## PF3D7_0504900 – PPPDE domain-containing protein in Plasmodium falciparum [C0H4C5]

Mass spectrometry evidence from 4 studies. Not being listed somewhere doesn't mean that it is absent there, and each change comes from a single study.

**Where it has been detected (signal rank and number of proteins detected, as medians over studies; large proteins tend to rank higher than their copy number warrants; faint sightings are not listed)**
- gametocytes — rank 620 of 4300 (1 study)
- cultured cells — rank 1600 of 3800 (2 studies, 1400 to 1900)
- asexual blood stage (Plasmodium falciparum with Homo sapiens) — rank 3200 of 5900 (1 study)

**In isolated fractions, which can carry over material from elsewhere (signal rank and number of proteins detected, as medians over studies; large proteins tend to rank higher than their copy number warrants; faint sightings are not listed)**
- gametocytes, 25-35% sucrose fraction — rank 240 of 1600 (1 study)
- gametocytes, 35-45% sucrose fraction — rank 440 of 1700 (1 study)
- gametocytes, 45-60% sucrose fraction — rank 460 of 1700 (1 study)

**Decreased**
- GD1 knockout vs wild type, day 3 [Plasmodium falciparum gametocytes in cultured human red blood cells]: 1.9× (n=5)
- GD1 knockout vs wild type, day 5 [Plasmodium falciparum gametocytes in cultured human red blood cells]: 2.6× (n=5)